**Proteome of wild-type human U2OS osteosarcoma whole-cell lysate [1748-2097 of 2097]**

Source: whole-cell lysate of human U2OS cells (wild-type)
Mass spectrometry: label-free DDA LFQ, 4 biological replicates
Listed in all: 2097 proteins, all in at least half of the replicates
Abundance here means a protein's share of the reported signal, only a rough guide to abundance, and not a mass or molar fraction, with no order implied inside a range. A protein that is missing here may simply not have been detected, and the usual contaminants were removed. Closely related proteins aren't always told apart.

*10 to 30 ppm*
ABCC1 [P33527]; ACADSB [P45954]; ACOX3 [O15254]; ACSL1 [P33121]; ALDH5A1 [P51649]; ALG1 [Q9BT22]; ANO10 [Q9NW15]; ANO6 [Q4KMQ2]; AP2A2 [O94973]; APOOL [Q6UXV4]; ARFGAP1 [Q8N6T3]; ARMC1 [Q9NVT9]; ATAD3B [Q5T9A4]; ATP6AP1 [Q15904]; ATP6V1E1 [P36543]; AURKB [Q96GD4]; BAX [Q07812]; BMI1 [P35226].
CAPNS1 [P04632]; CCDC137 [Q6PK04]; CD109 [Q6YHK3]; CD40 [P25942]; CDC73 [Q6P1J9]; CDCA8 [Q53HL2]; CDK5RAP3 [Q96JB5]; CENPV [Q7Z7K6]; CKMT1A [P12532]; CNPY4 [Q8N129]; COMTD1 [Q86VU5]; COPB1 [P53618]; CPA4 [Q9UI42]; CPD [O75976]; CRELD2 [Q6UXH1]; DBT [P11182]; DCTN2 [Q13561]; DDX20 [Q9UHI6].
DNAJB12 [Q9NXW2]; DSTN [P60981]; ECHDC1 [Q9NTX5]; EDC4 [Q6P2E9]; EEF1E1 [O43324]; EHMT2 [Q96KQ7]; EIF1AX/EIF1AY [P47813]; EIF3J [O75822]; EIF5 [P55010]; EMC8 [O43402]; ERAP1 [Q9NZ08]; EXOSC9 [Q06265]; FAM3C [Q92520]; FCF1 [Q9Y324]; FIS1 [Q9Y3D6]; FLII [Q13045]; GFPT1 [Q06210]; GLA [P06280].
GLB1 [P16278]; GOSR2 [O14653]; GOT1 [P17174]; GTF3C3 [Q9Y5Q9]; HEBP1 [Q9NRV9]; HEXA [P06865]; HIGD1A [Q9Y241]; HINT2 [Q9BX68]; HMGCL [P35914]; HMOX1 [P09601]; IBA57 [Q5T440]; IDH1 [O75874]; ILK [Q13418]; INF2 [Q27J81]; INTS3 [Q68E01]; KIF20A [O95235]; LAMTOR4 [Q0VGL1]; LARS2 [Q15031].
LEMD3 [Q9Y2U8]; LIG3 [P49916]; LMF2 [Q9BU23]; LSG1 [Q9H089]; LSR [Q86X29]; LYAR [Q9NX58]; LYPLA1 [O75608]; MACROD1 [Q9BQ69]; MAIP1 [Q8WWC4]; MBD3 [O95983]; MELTF [P08582]; MIPEP [Q99797]; MLF2 [Q15773]; MMP14 [P50281]; MPHOSPH8 [Q99549]; MPZL1 [O95297]; MRM1 [Q6IN84]; MRPL10 [Q7Z7H8].
MRPL23 [Q16540]; MRPL58 [Q14197]; MRPS15 [P82914]; MRPS18C [Q9Y3D5]; MTFP1 [Q9UDX5]; NAP1L4 [Q99733]; NCBP2AS2 [Q69YL0]; NDUFAF3 [Q9BU61]; NDUFS4 [O43181]; NGDN [Q8NEJ9]; NPC1 [O15118]; NT5DC2 [Q9H857]; OLA1 [Q9NTK5]; PAF1 [Q8N7H5]; PARD3 [Q8TEW0]; PARN [O95453]; PDCD6 [O75340]; PDP1 [Q9P0J1].
PDXK [O00764]; PFN2 [P35080]; POGLUT3 [Q7Z4H8]; POLR1A [O95602]; POLR2H [P52434]; PPAN [Q9NQ55]; PPID [Q08752]; PPOX [P50336]; PPP1R10 [Q96QC0]; PPP1R18 [Q6NYC8]; PRRC2A [P48634]; PRRC2C [Q9Y520]; PSMB5 [P28074]; PSMB7 [Q99436]; PSMD14 [O00487]; PTBP2 [Q9UKA9]; PTPRF [P10586]; PUS1 [Q9Y606].
RAB11FIP5 [Q9BXF6]; RAB23 [Q9ULC3]; RBM19 [Q9Y4C8]; RFC1 [P35251]; RIOX1 [Q9H6W3]; RMDN3 [Q96TC7]; RPLP1 [P05386]; SCAMP1 [O15126]; SCAMP2 [O15127]; SDF2 [Q99470]; SEC23A [Q15436]; SLC5A6 [Q9Y289]; SMC4 [Q9NTJ3]; SMN1 [Q16637]; SNAP23 [O00161]; SNTB2 [Q13425]; STX18 [Q9P2W9]; SUB1 [P53999].
SYNE2 [Q8WXH0]; TCF25 [Q9BQ70]; TFB1M [Q8WVM0]; TFB2M [Q9H5Q4]; THOC5 [Q13769]; TIA1 [P31483]; TIMM17A [Q99595]; TJP2 [Q9UDY2]; TM9SF2 [Q99805]; TMEM11 [P17152]; TMEM14C [Q9P0S9]; TOMM20 [Q15388]; TPST1 [O60507]; TRRAP [Q9Y4A5]; UBE2L3 [P68036]; UGDH [O60701]; UNC13D [Q70J99]; USP42 [Q9H9J4].
VASP [P50552]; VEZF1 [Q14119]; VKORC1L1 [Q8N0U8]; VRK2 [Q86Y07]; VTA1 [Q9NP79]; YARS1 [P54577]; ZW10 [O43264].

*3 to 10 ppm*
ACADS [P16219]; ADAM9 [Q13443]; AGK [Q53H12]; AKAP12 [Q02952]; AKAP8 [O43823]; AMIGO2 [Q86SJ2]; ANAPC7 [Q9UJX3]; AP1B1 [Q10567]; AP3D1 [O14617]; APEH [P13798]; ATP2B4 [P23634]; ATXN2L [Q8WWM7]; AXL [P30530]; BCL2L1 [Q07817]; BDH1 [Q02338]; CADM3 [Q8N126]; CD151 [P48509]; CDK2AP1 [O14519]; CDKAL1 [Q5VV42]; CHLSN [Q9BRJ6]; CHMP4B [Q9H444]; COL6A2 [P12110]; COQ8B [Q96D53]; COX15 [Q7KZN9]; CSNK1A1/CSNK1A1L [P48729].
CSNK2A2 [P19784]; CSRP2 [Q16527]; CTR9 [Q6PD62]; CUX1 [P39880]; DDX49 [Q9Y6V7]; DHX29 [Q7Z478]; DHX36 [Q9H2U1]; DNAJC11 [Q9NVH1]; DNTTIP1 [Q9H147]; EEA1 [Q15075]; ELAC2 [Q9BQ52]; ELOB [Q15370]; EMC10 [Q5UCC4]; ESD [P10768]; FAM120A [Q9NZB2]; FBN2 [P35556]; FN1 [P02751]; GALNT7 [Q86SF2]; GDI1 [P31150]; GIGYF2 [Q6Y7W6]; GLRX3 [O76003]; GNA11 [P29992]; GSTO1 [P78417]; GTF3C4 [Q9UKN8]; GTPBP10 [A4D1E9].
H2AC14/H2AC12/H2AC11/… [Q99878]; HACD2 [Q6Y1H2]; HARS1 [P12081]; HAX1 [O00165]; HIP1R [O75146]; HMGN3 [Q15651]; ISY1 [Q9ULR0]; ITGA6 [P23229]; JPT1 [Q9UK76]; KAT7 [O95251]; KIAA2013 [Q8IYS2]; LAMB1 [P07942]; LAMB3 [Q13751]; LGMN [Q99538]; LRRC1 [Q9BTT6]; LSM7 [Q9UK45]; MARCHF5 [Q9NX47]; MCAT [Q8IVS2]; MCTS1 [Q9ULC4]; MDN1 [Q9NU22]; MFN1 [Q8IWA4]; MICOS13 [Q5XKP0]; MPP7 [Q5T2T1]; MPV17 [P39210]; MRPS14 [O60783].
MSH2 [P43246]; MSH6 [P52701]; MSI2 [Q96DH6]; NAMPT [P43490]; NCBP1 [Q09161]; NDC1 [Q9BTX1]; NDUFAF4 [Q9P032]; NIPBL [Q6KC79]; NME1 [P15531]; NOL7 [Q9UMY1]; NOP9 [Q86U38]; NUCB1 [Q02818]; NUP37 [Q8NFH4]; NUP58 [Q9BVL2]; OGDHL [Q9ULD0]; OGT [O15294]; PC [P11498]; PEPD [P12955]; PHF3 [Q92576]; PITRM1 [Q5JRX3]; PLEKHA5 [Q9HAU0]; PNO1 [Q9NRX1]; POLE3 [Q9NRF9]; PPM1D [O15297]; PPP1R12A [O14974].
PTDSS1 [P48651]; QPRT [Q15274]; QSOX2 [Q6ZRP7]; RAB11FIP1 [Q6WKZ4]; RAVER1 [Q8IY67]; RBM27 [Q9P2N5]; RBM42 [Q9BTD8]; RP2 [O75695]; RPA2 [P15927]; RPF1 [Q9H9Y2]; RPP30 [P78346]; RPRD1B [Q9NQG5]; RPRD2 [Q5VT52]; RPUSD4 [Q96CM3]; RSU1 [Q15404]; SCAF11 [Q99590]; SDAD1 [Q9NVU7]; SENP3 [Q9H4L4]; SIPA1 [Q96FS4]; SLC1A4 [P43007]; SLC27A1 [Q6PCB7]; SMCHD1 [A6NHR9]; SMNDC1 [O75940]; SPECC1L [Q69YQ0]; STAT1 [P42224].
STRBP [Q96SI9]; STX5 [Q13190]; STX8 [Q9UNK0]; STXBP2 [Q15833]; SYF2 [O95926]; TGOLN2 [O43493]; THOC1 [Q96FV9]; TLN2 [Q9Y4G6]; TMED1 [Q13445]; TMEM120A [Q9BXJ8]; TMEM41A [Q96HV5]; TOM1 [O60784]; TOMM22 [Q9NS69]; TOMM7 [Q9P0U1]; UBE2N/UBE2NL [P61088]; UBE2V1 [Q13404]; UFM1 [P61960]; URB1 [O60287]; VBP1 [P61758]; VPS35 [Q96QK1]; WASF2 [Q9Y6W5]; WTAP [Q15007]; ZC3H4 [Q9UPT8]; ZMYM4 [Q5VZL5].

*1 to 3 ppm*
CNNM3 [Q8NE01]; COPS4 [Q9BT78]; DHX8 [Q14562]; DNPEP [Q9ULA0]; GEMIN4 [P57678]; GOLPH3 [Q9H4A6]; INTS13 [Q9NVM9]; KCNN4 [O15554].
LSM5 [Q9Y4Y9]; MALSU1 [Q96EH3]; MRM3 [Q9HC36]; PLS1 [Q14651]; PRKAR1A [P10644]; PSME2 [Q9UL46]; RBM5 [P52756]; REXO2 [Q9Y3B8].
RSPRY1 [Q96DX4]; SEC23B [Q15437]; SLC25A15 [Q9Y619]; SLC25A40 [Q8TBP6]; STUB1 [Q9UNE7]; TNPO3 [Q9Y5L0]; TPBG [Q13641]; UBQLN4 [Q9NRR5].
VMA22 [Q96NT0]; WARS1 [P23381]; ZC3H13 [Q5T200].

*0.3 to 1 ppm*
GGA2 [Q9UJY4]; PLCB3 [Q01970]; PRRC1 [Q96M27]; TSNAX [Q99598]; UBR5 [O95071].